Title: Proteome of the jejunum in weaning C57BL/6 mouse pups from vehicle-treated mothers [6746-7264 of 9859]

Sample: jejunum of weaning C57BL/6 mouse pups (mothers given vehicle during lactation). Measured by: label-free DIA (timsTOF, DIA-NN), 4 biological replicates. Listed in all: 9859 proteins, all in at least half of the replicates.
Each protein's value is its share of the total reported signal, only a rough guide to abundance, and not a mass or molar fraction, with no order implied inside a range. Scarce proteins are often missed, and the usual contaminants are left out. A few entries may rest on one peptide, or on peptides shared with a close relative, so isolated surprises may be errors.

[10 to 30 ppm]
Abhd5
Adcy5
Adgrg3
Adgrl2
Alox5
Amt
Arf1
Azgp1
Baiap2
Bud13
Cabin1
Ccna2
Cenpq
Cep192
Clk1
Cln5
Cptp
Ddhd1
Ddx55
Elf3
Elp6
Entpd3
F10
Fcgbpl1
Fhit
Fig4
Gata6
Gtf2h4
Gtf2h5
Hfe
Hykk
Jam2
Jpt1
Kansl2
Kptn
Manea
Map4k4
Med12
Med28
Mef2d
Mindy3
Mto1
Myzap
Nbea
Nemp1
Neu3
Nfatc1
Nrbp2
Nt5dc2
Nup42
Orc1
Padi4
Pex39
Pigu
Pigx
Pip4p2
Podn
Prkab2
Prss8
Ptn
Ptprn
Q8K207
R3hcc1
Rab20
Slc1a4
Slc35f2
Slc39a10
Slc6a8
Smc6
Styk1
Tbc1d4
Trim12c
Tspan6
Tubgcp4
Urb1
Vat1l
Wdfy3
Wdr41
Xrcc4

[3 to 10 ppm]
Aagab
Abcb11
Abhd18
Abraxas1
Acacb
Acbd6
Acot1
Actg1
Adam19
Adamtsl4
Adamtsl5
Adck1
Aff4
Agap3
Ahr
Akap8l
Akt2
Alg14
Ambra1
Anapc10
Anapc13
Ankrd10
Ap1s3
Ap3s2
Ap4b1
Ap4m1
Arfgef3
Arhgap21
Arhgap24
Arhgap29
Arhgap30
Arhgap31
Arhgap45
Arhgap6
Arid4a
Arrdc1
Arxes1/Arxes2
Asdurf
Atg4d
Atp11c
Atp1b2
Atp2b3
Atr
Atxn1l
Atxn3
Bap1
Bcas3
Bcl11b
Bet1l
Bltp3b
Bmi1
Bok
Braf
Brap
Brinp1
Btc
Btg1
Cadm3
Cartpt
Casp4
Ccdc127
Cd1d1
Cd300lg
Cdc27
Cdc42bpa
Cdc42se2
Cdh6
Cdk8
Cdr2l
Cdt1
Cenpa
Cenpc
Cfp
Cftr
Chchd10
Chrac1
Chrnb4
Chrne
Chst4
Cks1b
Clcn2
Clec2h
Clock
Cnst
Coa8
Col24a1
Cpn1
Creg1
Crtc2
Ctif
Ctnnal1
Cubn
Cxcl12
Cyb561d2
Cyfip2
Cyld
Cyp7b1
Cyria
Cyth2
D8Ertd738e
Dbh
Dchs1
Def6
Dhdds
Dip2a
Dipk2a
Dnajb14
Dnajc16
Dnajc22
Dnajc5
Dnttip1
Dock10
Drosha
Dtnbp1
Dvl3
Eaf1
Edem2
Ehbp1
Eif4e3
Elac1
Enpp6
Entpd6
Epb42
Epha1
Epsti1
Erg
Esf1
Evi5
Exd2
Extl2
Fam110a
Fam185a
Fam210b
Fam83f
Fbxl20
Fbxl22
Fem1aa
Ferry3
Fhip1b
Flt1
Foxd2/Foxd3/Foxd1
Foxj3
Foxk2
Foxp1
Fstl1
Ftsj1
Gab1
Gas7
Gba2
Gcfc2
Gdap1
Gdap2
Gemin2
Gid4
Gimap1
Glce
Gm14412
Gm17949
Gna12
Gng7
Gngt2
Gnpat
Gnptg
Golm2
Gpalpp1
Gpatch8
Gpc1
Gpn3
Gprin3
Grem1
Gstp2
Gstp3
Gtpbp3
Gtpbp6
Gulp1
H2-T15
Haus1
Hbb-y
Homer1
Hpse
Hycc1
Hycc2
Ido1
Idua
Ift140
Ighg3
Igkv15-103
Igkv17-127
Igkv19-93
Igsf9
Ikbke
Ikzf5
Ing1
Ing4
Ino80
Ip6k1
Ipmk
Isca1
Itgb6
Itm2c
Kank1
Kat8
Katna1
Kbtbd2
Kdm3a
Kdm4a
Kdm6a
Khdc4
Khnyn
Kiaa0513
Kif22
Kirrel1
Klhl26
Kynu
L3hypdh
Lefty2
Lin54
Lrig1
Lrrc75a
LRWD1
Lsm1
Ly6a
Lyrm9
Mab21l2
Mab21l4
Maco1
Mafk
Maged1
Map6
Marf1
Marveld2
Mast4
Med27
Mettl14
Mettl17
Mettl2
Mettl3
Mettl6
Mif4gd
Mmgt2
Mmp9
Mms22l
Mpg
Mphosph8
Mpp4
Mrm2
Msl2
Mtmr3
Mustn1
Naf1
Napb
Nat8f5
Ncapd3
Ndufa4l2
Ndufaf8
Nek4
Nek6
Nfx1
Nkrf
Nktr
Nkx2-3
Nol12
Nom1
Nr2f2/Nr2f1
Nsrp1
Ntaq1
Or12d15
Orc3
Osbpl2
Otulinl
Oxr1
P2ry1
Parvb
Pcnt
Pdpn
Penk
Pex10
Pex11g
Pfkfb1
Pgap4
Phf21a
Phip
Phospho2
Pick1
Pigo
Pip5k1b
Pitpnc1
Plat
Plcb1
Plekha1
Plpp1
Plxna2
Pole
Ppp6r2
Prdm2
Prkag2
Pstk
Ptdss2
Ptpn3
Pus7l
Pxylp1
Pyhin1
Q8K039
Q8R092
Q9CQ90
Q9CYI0
Q9D7E4
Rad18
Ralgapa1
Ralgapa2
Rap2a
Rbl1
Rbm15b
Rgs3
Rims1
Riok1
Ripor1
Rmdn2
Rnf181
Ror1
Rpp21
Rps6ka5
Rps6kc1
Rsbn1l
Rsrc2
Rtn4rl2
Rufy2
Runx2
Samsn1
Scaf1
Scgb2b2
Scrn1
Sdk1
Selenon
Sema7a
Senp1
Septin1
Setdb1
Sh3bp5l
Sh3d21
Sh3pxd2b
Sh3tc1
Shkbp1
Sirt1
Slbp
Slc15a4
Slc16a3
Slc35b3
Slc7a6os
Slu7
Smad3
Smim26
Smn1
Smoc2
Sncg
Sntg2
Snx20
Sos2
Sox15
Spg11
Sst
Stap2
Stbd1
Stk11
Ston1
Sult1a1
Svip
Swt1
Syne3
Syt5
Szrd1
Tacc3
Taok2
Tbc1d10a
Tbck
Tbpl1
Tcea3
Tent2
Tfb1m
Tgfbr3
Them4
Themis2
Tlr9
Tm4sf20
Tm6sf2
Tma16
Tmcc1
Tmem131
Tmem223
Tmem256
Tmem45b
Tmprss15
Tmsb15b1
Tp53bp1
Tpst2
Traf4
Traf7
Tram2
Trim12a
Trim30a
Trim36
Trpm7
Trub1
Tsen2
Tspan7
Ttc13
Ttc39c
Ttc41
Ttl
Ttpal
Tuft1
Tut4
Ubxn8
Ufsp1
Ugt2b17
Ung
Urah
Usp33
Usp43
Vps13b
Vsnl1
Wdr76
Wdr83
Wipf3
Wrn
Xxylt1
Yif1a
Yju2
Zc3h10
Zdhhc20
Zdhhc21
Zfp62
Zfp869
Zfyve26
Znf503
Znf629
Znf672
Znf687
Znf787
Znf865